**LOC_Os03g60130, Transcription elongation factor, Oryza sativa**

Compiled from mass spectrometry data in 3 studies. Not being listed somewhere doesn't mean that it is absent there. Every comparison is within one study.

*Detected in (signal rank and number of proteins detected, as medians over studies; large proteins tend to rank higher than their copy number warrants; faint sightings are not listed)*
  leaf (Oryza sativa with Magnaporthe oryzae) [#1400 of 2300 (1 study)]
  leaf [#2000 of 4500 (2 studies, 1700 to 2300)]
  shoot [#2900 of 4300 (1 study)]